# Striatin-3 (STRN3), Bos taurus [A5D7H2]

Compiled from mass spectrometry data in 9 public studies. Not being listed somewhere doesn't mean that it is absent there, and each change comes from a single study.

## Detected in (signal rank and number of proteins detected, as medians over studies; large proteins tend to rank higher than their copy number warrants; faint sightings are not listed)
- arcuate nucleus  #900 of 4300 (1 study)
- granulosa cells  #1200 of 4100 (1 study)
- rumen epithelium  #1300 of 3000 (1 study)
- testis  #1800 of 4400 (1 study)
- submandibular gland  #1600 of 3100 (1 study)
- myoblasts  #2100 of 4800 (1 study)
- kidney  #2700 of 5200 (1 study)
- anterior pituitary  #2400 of 3800 (1 study)

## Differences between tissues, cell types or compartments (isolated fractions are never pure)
- Bos taurus decellularized extracellular matrix; ovarian cortex vs ovarian medulla: 1.5-fold lower (n=10)